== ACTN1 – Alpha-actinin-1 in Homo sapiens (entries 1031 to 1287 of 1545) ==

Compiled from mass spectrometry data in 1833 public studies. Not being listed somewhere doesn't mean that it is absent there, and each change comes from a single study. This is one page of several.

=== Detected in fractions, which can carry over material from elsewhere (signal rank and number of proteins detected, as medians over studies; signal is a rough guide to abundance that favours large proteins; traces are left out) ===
  cancer-associated myofibroblasts, culture medium — rank 80 of 1000 (1 study)
  aortic valve, extracellular vesicles — rank 78 of 900 (1 study)
  brain tumor, extracellular matrix — rank 48 of 340 (1 study)
  brain microvessels, microvessels — rank 110 of 1600 (1 study)
  MIA PaCa-2 cells, culture medium — rank 140 of 2500 (3 studies, 92 to 160)
  breast cancer bone metastatic cells, Dact1 condensates — rank 88 of 1100 (1 study)
  U937 cells, culture medium — rank 120 of 2100 (1 study)
  metastatic melanoma tissue, extracellular vesicles — rank 210 of 6000 (1 study)
  IMR-90 cells, insoluble fraction — rank 240 of 7300 (1 study)
  IMR-90 cells, lysosomes — rank 100 of 1300 (1 study)
  MEG-01 cells, secretome — rank 140 of 2300 (1 study)
  platelet releasate, secreted proteins — rank 37 of 170 (1 study)
  U2OS cells, mitochondria — rank 130 of 2100 (1 study)
  HT-29 cells, extracellular vesicles — rank 140 of 2300 (1 study)
  iPSC-derived cardiac fibroblast matrix, decellularized extracellular matrix — rank 220 of 5700 (1 study)
  HUVEC, extracellular vesicles (Homo sapiens with Zika virus) — rank 74 of 660 (1 study)
  HUVEC, extracellular matrix deposit — rank 120 of 1700 (1 study)
  skin, cellular extract — rank 110 of 1500 (1 study)
  placenta, extracellular matrix — rank 98 of 1100 (1 study)
  BEAS-2B cells, nucleus — rank 180 of 3600 (1 study)
  MHCC97L cells, culture medium — rank 100 of 1100 (1 study)
  Kelly cells, culture medium — rank 80 of 690 (1 study)
  H1975 cells, culture medium — rank 92 of 920 (2 studies, 21 to 160)
  amniotic mesenchymal stem cells, culture medium — rank 96 of 970 (1 study)
  MOLM-14 cells, extracellular vesicles — rank 160 of 2800 (1 study)
  1411H cells, culture medium — rank 99 of 990 (1 study)
  HBEC3-KT cells, culture medium — rank 67 of 460 (1 study)
  umbilical cord mesenchymal stem cells, extracellular vesicles — rank 35 of 120 (1 study)
  appendix, lysosome-enriched fraction — rank 150 of 2100 (1 study)
  Man-13 embryonic stem cells, culture medium — rank 150 of 2300 (1 study)
  K562 cells, lysosomes — rank 200 of 3700 (1 study)
  cerebellum, extracellular matrix — rank 64 of 390 (1 study)
  NB-19 cells, culture medium — rank 89 of 750 (1 study)
  MCF-12F cells, mitochondria — rank 150 of 2100 (1 study)
  HCC4018 cells, culture medium — rank 120 of 1500 (1 study)
  parietal cortex, extracellular matrix — rank 80 of 590 (1 study)
  Capan-2 cells, culture medium — rank 78 of 560 (1 study)
  KG-1a cells, SMA-resistant membranes — rank 170 of 2700 (1 study)
  neutrophils, neutrophil extracellular traps — rank 84 of 640 (1 study)
  IGR37 cells, insoluble secretome fraction — rank 68 of 420 (1 study)
  placental mesenchymal stromal cells, extracellular vesicles — rank 99 of 880 (1 study)
  LoVo cells, culture medium — rank 160 of 2100 (1 study)
  prefrontal cortex, extracellular matrix — rank 63 of 350 (1 study)
  brain microvascular endothelial cells, extracellular vesicles — rank 140 of 1500 (3 studies, 28 to 250)
  hippocampus, extracellular matrix — rank 77 of 500 (1 study)
  NCI-H2081 cells, culture medium — rank 130 of 1400 (1 study)
  HaCaT cells, culture medium — rank 120 of 1100 (3 studies, 59 to 220)
  MCF-7 cells, extracellular vesicles — rank 160 of 2100 (3 studies, 41 to 200)
  hTERT-RPE1 cells, culture medium — rank 83 of 540 (1 study)
  lung, soluble fraction — rank 170 of 2300 (1 study)
  HEK293T cells, gel filtration complex fractions — rank 140 of 1500 (1 study)
  foreskin fibroblasts, nucleus — rank 240 of 4500 (1 study)
  SK-OV-3 cells, extracellular vesicles — rank 130 of 1200 (1 study)
  retinal pigment epithelium, mitochondria-enriched fraction — rank 240 of 4100 (1 study)
  tumoroids, culture medium — rank 100 of 760 (1 study)
  circulating angiogenic cells, culture medium — rank 130 of 1100 (1 study)
  carotid atherosclerotic plaque, extracellular vesicles — rank 120 of 980 (2 studies, 110 to 130)
  AsPC-1 cells, culture medium — rank 140 of 1300 (1 study)
  prostate cancer cells, culture medium — rank 230 of 3600 (2 studies, 220 to 250)
  spinal cord, synaptoneurosomes — rank 290 of 5500 (1 study)
  HT-29 cells, culture medium — rank 180 of 2200 (1 study)
  Huh7 cells, cytoplasm — rank 300 of 5700 (1 study)
  blood plasma, HDL — rank 56 of 200 (1 study)
  KM12L4a cells, culture medium — rank 210 of 2700 (1 study)
  BEAS-2B cells, cytoplasm — rank 250 of 3800 (1 study)
  breast fibroblasts, extracellular vesicles — rank 140 of 1100 (1 study)
  brain, total lysate — rank 140 of 1100 (1 study)
  MDA-MB-231 cells, extracellular vesicles — rank 180 of 1900 (5 studies, 140 to 350)
  lung fibroblasts, extracellular matrix — rank 120 of 850 (1 study)
  HepG2 cells, mitochondria — rank 170 of 1700 (1 study)
  amniotic fluid, extracellular vesicles — rank 270 of 4100 (2 studies, 160 to 390)
  podocytes, integrin adhesion complexes — rank 71 of 280 (1 study)
  THP-1 macrophages, culture medium — rank 140 of 1100 (2 studies, 100 to 180)
  white matter, extracellular vesicles — rank 260 of 3500 (1 study)
  liver, low-speed pellet — rank 260 of 3600 (1 study)
  bone marrow, extracellular vesicles — rank 130 of 950 (1 study)
  ARPE-19 cells, extracellular vesicles — rank 180 of 1700 (1 study)
  PLB-985 cells, extracellular vesicles — rank 170 of 1500 (1 study)
  fibroblasts, virions (human cytomegalovirus with Homo sapiens) — rank 87 of 400 (1 study)
  A549 cells, culture medium — rank 230 of 2900 (2 studies, 180 to 280)
  breast cancer cell lines, culture medium — rank 170 of 1500 (1 study)
  saliva, extracellular vesicles — rank 130 of 900 (2 studies, 100 to 160)
  NCCIT cells, membranes — rank 260 of 3400 (1 study)
  bronchial epithelial cells, apical secretome — rank 100 of 500 (1 study)
  BxPC-3 cells, culture medium — rank 230 of 2600 (1 study)
  RPE1 cells, DNA-protein cross-links — rank 210 of 2200 (1 study)
  Jurkat cells, extracellular vesicles — rank 250 of 3100 (2 studies, 90 to 420)
  DOK cells, migrasomes — rank 220 of 2300 (1 study)
  PLB-985 cells, extracellular vesicles (Homo sapiens with Aspergillus fumigatus) — rank 180 of 1500 (1 study)
  wound fluid, peptide fraction (<30 kDa filtrate) — rank 140 of 840 (1 study)
  iPSC-derived astrocytes, culture medium — rank 270 of 3100 (1 study)
  RPE1 cells, chromatin — rank 330 of 4600 (1 study)
  Caco-2 cells, culture medium — rank 220 of 2100 (2 studies, 180 to 260)
  omentum, extracellular matrix — rank 130 of 730 (1 study)
  liver, mitochondria — rank 110 of 480 (1 study)
  coronary artery endothelial cells, nucleus — rank 170 of 1200 (1 study)
  HepG2 cells, culture medium — rank 170 of 1100 (1 study)
  DiFi cells, extracellular nanoparticles — rank 190 of 1300 (1 study)
  frontal cortex, aggregate-depleted supernatant — rank 200 of 1500 (1 study)
  blood plasma, depleted of abundant proteins — rank 210 of 1600 (7 studies, 46 to 640)
  MDA-MB-231 cells, mitochondria — rank 240 of 2100 (1 study)
  glomerulus, cellular fraction — rank 250 of 2300 (1 study)
  pancreatic cancer cells, culture medium — rank 190 of 1300 (1 study)
  liver, RIPA-insoluble fraction — rank 210 of 1600 (1 study)
  COLO 205 cells, culture medium — rank 250 of 2200 (1 study)
  U2OS cells, mitochondria-enriched membranes — rank 340 of 3900 (1 study)
  A549 cells, early endosomes (Homo sapiens with Influenza A virus) — rank 480 of 7400 (1 study)
  AC16 cells, extracellular vesicles — rank 260 of 2000 (1 study)
  COLO 205 cells, extracellular vesicles — rank 260 of 2100 (1 study)
  CD4+ T cells, extracellular vesicles — rank 180 of 1000 (1 study)
  A3.01 cells, extracellular vesicles — rank 160 of 770 (1 study)
  U2OS cells, nucleus — rank 280 of 2300 (2 studies, 74 to 490)
  HFFF-TERT fibroblasts, cell surface — rank 260 of 1900 (2 studies, 250 to 270)
  16HBE14o- cells, microvesicles (Homo sapiens with Mycobacteroides abscessus) — rank 400 of 4500 (1 study)
  A549 cells, late endosomes (Homo sapiens with Influenza A virus) — rank 510 of 7200 (1 study)
  frontal cortex, high-speed pellet — rank 200 of 1100 (1 study)
  MCF7 cells, cytosol — rank 170 of 810 (1 study)
  16HBE14o- cells, extracellular vesicles — rank 180 of 830 (1 study)
  CD8+ T cells, extracellular vesicles — rank 150 of 580 (1 study)
  stomach, ultrafiltrate below 10 kDa — rank 250 of 1700 (1 study)
  MDA-MB-231 cells, nucleus — rank 420 of 4600 (1 study)
  glomerulus, extracellular matrix-enriched fraction — rank 200 of 1100 (1 study)
  ARPE-19 cells, early endosomes — rank 320 of 2600 (1 study)
  HCT116 cells, membranes — rank 350 of 3100 (2 studies, 120 to 590)
  HCT116 cells, extracellular vesicles — rank 280 of 1800 (1 study)
  HEK293 cells, soluble fraction — rank 420 of 4300 (1 study)
  H3255 cells, culture medium — rank 190 of 840 (1 study)
  iPSC-derived motor neurons, synaptosomes — rank 380 of 3300 (1 study)
  aortic valve, core matrisome extract — rank 180 of 740 (1 study)
  neuroblastoma tumoroids, culture medium — rank 230 of 1200 (1 study)
  OMM2.5 cells, extracellular vesicles — rank 260 of 1600 (1 study)
  C-33 A cells, cytoplasm — rank 320 of 2300 (1 study)
  MIA PaCa-2 cells, membranes — rank 320 of 2300 (1 study)
  blood, depleted of abundant proteins — rank 230 of 1100 (1 study)
  cerebral organoids, extracellular vesicles — rank 250 of 1300 (1 study)
  Caco-2 cells, extracellular vesicles — rank 280 of 1700 (1 study)
  HEK293 cells, cytosol — rank 420 of 3500 (1 study)
  MCF10A cells, extracellular vesicles — rank 320 of 2100 (1 study)
  brain microvascular endothelial cells, extracellular vesicles (Homo sapiens with Escherichia coli) — rank 250 of 1200 (1 study)
  prefrontal cortex, large extracellular vesicles — rank 240 of 1100 (1 study)
  blood serum, depleted of abundant proteins — rank 240 of 1100 (1 study)
  fibroblasts, mitochondria-enriched membranes — rank 400 of 3100 (1 study)
  HCT116 cells, nucleus — rank 440 of 3500 (3 studies, 74 to 460)
  LoVo cells, extracellular vesicles — rank 330 of 2000 (1 study)
  adipocytes, mitochondria — rank 330 of 2000 (1 study)
  kidney tubulointerstitium, extracellular matrix-enriched fraction — rank 290 of 1500 (1 study)
  cerebral cortex, insoluble fraction — rank 260 of 1200 (1 study)
  Brodmann area 39 cortex, sarkosyl-insoluble fraction — rank 260 of 1200 (1 study)
  dermal fibroblasts, extracellular matrix — rank 290 of 1400 (1 study)
  pancreatic cancer stem cells, culture medium — rank 290 of 1400 (1 study)
  PNT2 cells, membranes — rank 430 of 3000 (1 study)
  BLaER1 cells, chromatin — rank 540 of 4800 (1 study)
  16HBE14o- cells, microvesicles — rank 490 of 3800 (1 study)
  pancreatic stellate cells, cell surface — rank 340 of 1800 (1 study)
  AGS cells, extracellular vesicles (Homo sapiens with Helicobacter pylori) — rank 330 of 1600 (1 study)
  spinal microtissues, culture medium — rank 240 of 830 (1 study)
  H1299 cells, nuclear inclusions — rank 480 of 3300 (1 study)
  kidney organoids, cellular fraction — rank 540 of 4100 (1 study)
  LAPC-4 cells, extracellular vesicles — rank 640 of 5600 (1 study)
  TOM-1 cells, cell surface — rank 410 of 2300 (1 study)
  colorectal cancer organoids, culture medium — rank 520 of 3700 (1 study)
  kidney tubulointerstitium, cellular fraction — rank 380 of 2000 (1 study)
  T47D cells, mitochondria — rank 390 of 2100 (1 study)
  HCC4011 cells, culture medium — rank 250 of 850 (1 study)
  seminal plasma, extracellular vesicles — rank 420 of 2200 (1 study)
  HEK293F cells, nucleus — rank 640 of 5100 (1 study)
  A549 cells, nucleus — rank 350 of 1500 (1 study)
  K562 cells, NP-40-soluble fraction — rank 660 of 5400 (1 study)
  AGS cells, extracellular vesicles — rank 340 of 1400 (1 study)
  cardiac progenitor cells, extracellular vesicles — rank 300 of 1100 (1 study)
  lung, insoluble fraction — rank 340 of 1400 (1 study)
  liver, RIPA-soluble fraction — rank 450 of 2200 (1 study)
  urine, extracellular vesicles — rank 450 of 2200 (2 studies, 260 to 630)
  brain, extracellular matrix — rank 350 of 1200 (1 study)
  hippocampus, RIPA buffer extract — rank 640 of 4200 (1 study)
  breast adipose tissue, extracellular vesicles — rank 480 of 2300 (1 study)
  umbilical vein endothelial cells, mitochondria (Homo sapiens with Acinetobacter baumannii) — rank 520 of 2600 (1 study)
  MDA-MB-231 cells, membranes — rank 670 of 4300 (1 study)
  ascites, extracellular vesicles — rank 560 of 2900 (1 study)
  RL95-2 cells, extracellular vesicles — rank 390 of 1400 (1 study)
  HL-60 cells, nucleus — rank 380 of 1300 (1 study)
  hippocampus, lysis buffer extract — rank 680 of 4300 (1 study)
  HEK293T cells, extracellular vesicles — rank 670 of 4200 (1 study)
  umbilical vein endothelial cells, mitochondria — rank 570 of 2900 (1 study)
  fibroblasts, mitochondria — rank 520 of 2300 (1 study)
  naive pluripotent stem cells, chromatin — rank 820 of 5600 (1 study)
  kidney organoids, extracellular matrix — rank 650 of 3500 (1 study)
  HEK293 cells, mitochondria — rank 820 of 5200 (4 studies, 270 to 2100)
  HEK293T cells, FUS droplets — rank 570 of 2400 (1 study)
  HEK293 cells, nucleoplasm — rank 740 of 4000 (1 study)
  induced pluripotent stem cells, mitochondria-enriched membranes — rank 690 of 3300 (1 study)
  HEK293T cells, microsomes — rank 1000 of 6400 (1 study)
  NB-EBC1 cells, plasma membrane — rank 930 of 5000 (1 study)
  HAP1 cells, nucleus — rank 600 of 2100 (1 study)
  Huh7 cells, nucleus — rank 880 of 4200 (1 study)
  HEK293F cells, cytoplasm — rank 1000 of 5700 (1 study)
  myoblasts, membranes — rank 790 of 3000 (1 study)
  NBL-S cells, plasma membrane — rank 1000 of 4800 (1 study)
  neuroblastoma xenograft, plasma membrane — rank 1000 of 4400 (1 study)
  LNCaP cells, extracellular vesicles — rank 980 of 3800 (1 study)
  retina, lysis buffer extract — rank 1100 of 4400 (1 study)
  retina, RIPA buffer extract — rank 1100 of 4600 (1 study)
  SK-N-BE(2)-C cells, plasma membrane — rank 1300 of 4900 (1 study)

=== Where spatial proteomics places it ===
  cytosol — U2OS cells, NCI-H2009 cells, HFFF2 cells, SGBS adipocytes, SGBS preadipocytes, THP-1 cells, A549 cells
  cytoplasm — MRC-5 cells, fibroblasts
  actin cytoskeleton — U2OS cells

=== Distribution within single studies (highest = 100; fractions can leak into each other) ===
  thyroid cancer cells 100, biliary tract cancer cell lines 76, central nervous system cancer cell lines 47, kidney cancer cell lines 45, down to haematopoietic and lymphoid cancer cell lines 13
  hCMEC/D3 cells plasma membrane 100, hCMEC/D3 cells crude membranes 67, HBMEC/ciB cells plasma membrane 67, HBMEC/ciB cells crude membranes 43
  fractions of HEK293 cells: plasma membrane 100, crude membranes 29, cytosol 21, whole 14
  HCC1954 cells 100, HCC1937 cells 85, BT-549 cells 80, HCC70 cells 78, down to SK-BR-3 cells 43
  HCC1143 cells 100, BT-20 cells 85, HCC38 cells 63, SUM149PT cells 54, down to T47D cells 30
  induced pluripotent stem cells 100, neural progenitor cells 55, cortical neurons 2
  hepatic stellate cells 100, liver sinusoidal endothelial cells 31, hepatocytes 24, Kupffer cells 18
  foreskin fibroblasts 100, embryoid bodies 34, induced pluripotent stem cells 29
  RKO cells 100, induced pluripotent stem cells 67, HT-29 cells 45
  foreskin fibroblasts 100, embryoid bodies 47, embryonic stem cells 40
  foreskin fibroblasts 100, embryoid bodies 67, embryonic stem cells 48
  TOM-1 cells cell surface 100, BV-173 cells cell surface 25, SEM cells cell surface 19, SUP-B15 cells cell surface 6, down to RS4;11 cells cell surface 2
  OCI-AML3 cells 100, Mono-Mac-6 cells 82, MM6 cells 78, MM1 cells 73, down to SD-1 cells 1
  SK-MEL-1 cells 100, RPMI-7951 cells 90, A375 cells 77, SH-4 cells 55, down to SK-MEL-3 cells 47
  NALM-16 cells 100, COG-LL-394h cells 99, MHH-CALL-4 cells 94, KOPN-8 cells 93, down to MN-60 cells 17
  MDA-MB-453 cells extracellular vesicles 100, MDA-MB-231 cells extracellular vesicles 79, ZR-75 cells extracellular vesicles 23, MCF7 cells extracellular vesicles 16
  SU.86.86 cells 100, KYSE-270 cells 54, COR-L24 cells 50, TT cells 20
  PL45 cells 100, Hs 766T cells 67, MIA PaCa-2 cells 52, AsPC-1 cells 25
  foreskin fibroblasts 100, 2102Ep cells 49, embryonic stem cells 34
  PNT2 cells membranes 100, Caco-2 cells membranes 35
  HFE cells 100, MKN cells 48, NUGC cells 26
  iPSC-derived endothelial cells 100, HUVEC 57, induced pluripotent stem cells 15
  CAL-33 cells 100, SK-N-AS cells 49, HEK293T cells 19, Jurkat cells 18
  RPE1 cells 100, U2OS cells 81, HCT116 cells 29, HEK293T cells 14
  SNU-182 cells 100, SNU-387 cells 96, HepG2 cells 70, HLF cells 65, down to HuH-1 cells 24
  NCI-H1975 cells 100, A431 cells 95, LPS141 cells 55, BLM cells 53, down to Jurkat cells 5
  U266 cells extracellular vesicles 100, H929 cells extracellular vesicles 26, MM.1S cells extracellular vesicles 1
  cancer-associated fibroblasts culture medium 100, lung cancer cell lines culture medium 81, colorectal cancer cell lines culture medium 53, pancreatic cancer cell lines culture medium 45
  SW1990 cells 100, Panc 10.05 cells 44, PANC-1 cells 31, HPAC cells 21, down to AsPC-1 cells 17
  U2OS cells 100, GAMG cells 95, A549 cells 84, HepG2 cells 57, down to LNCaP cells 6
  SNU-182 cells 100, SNU-387 cells 95, HepG2 cells 70, HLF cells 65, down to HuH-1 cells 24
  NCI-H23 cells culture medium 100, NCI-H1975 cells culture medium 91, NCI-H1437 cells culture medium 47
  GIN31 cells 100, astrocytes 100, GIN8 cells 87, GIN28 cells 43
  pancreatic stellate cells 100, PANC-1 and stellate cell co-culture 80, PANC-1 cells 50
  pancreatic stellate cells 100, PANC-1 and stellate cell co-culture 57, PANC-1 cells 39
  SK-OV-3 cells 100, KURAMOCHI cells 98, CaOV3 cells 86, JHOC-5 cells 83, down to IGROV1 cells 21
  gastric tumor stroma 100, gastric tumor tissue 19, gastric tumor tissue immune cells 18
  fractions of neural stem cells: nucleus 100, whole 32, cytosol 26
  fractions of DiFi cells: non-vesicular fraction 100, heavy extracellular vesicles 65, extracellular vesicles 36
  NOMO-1 cells 100, MOLM-16 cells 70, K562 cells 24
  fractions of aorta: anion exchange early peak 100, anion exchange late peak 69, whole extract 27
  fractions of aorta: anion exchange late peak 100, whole extract 44, heparin cation exchange peak 30
  fractions of MDA-MB-231 cells: large extracellular vesicles 100, motile vesicles 58, blebbisomes 47, small extracellular vesicles 8

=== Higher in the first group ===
  human 22Rv1 prostate cancer cells | PeS-9 (4 µM, 48 h) vs DMSO vehicle | 1.6x (n=3)
  human A673 Ewing sarcoma cells with doxycycline-inducible EWSR1-FLI1 shRNA | doxycycline-induced EWSR1-FLI1 knockdown vs untreated | 1.8x (n=3)
  primary human alveolar type 2 epithelial cells cultured in decellularized human lung slices (newly synthesized proteins) | TGF-β1 (2 ng/ml, days 7-13) vs untreated, both at day 13 | 2.5x (n=4)
  extracellular vesicles isolated from human amniotic fluid | term vs second trimester gestation | 1.6x (n=6)
  ascending colon biopsies from pediatric patients | ulcerative colitis affected area vs control | 1.6x (n=30)
  ascending colon biopsies from pediatric patients | ulcerative colitis affected area vs non-affected area | 1.7x (n=9)
  human ASC/TERT1 adipose-derived mesenchymal stem cells carrying an empty vector | osteogenic induction for 14 days vs growth medium (day 0), mock control cells | 1.6x (n=3)
  chromatin fraction of human BLaER1 cells | 24 h after induction vs uninduced, both DMSO vehicle | 2.3x (n=3)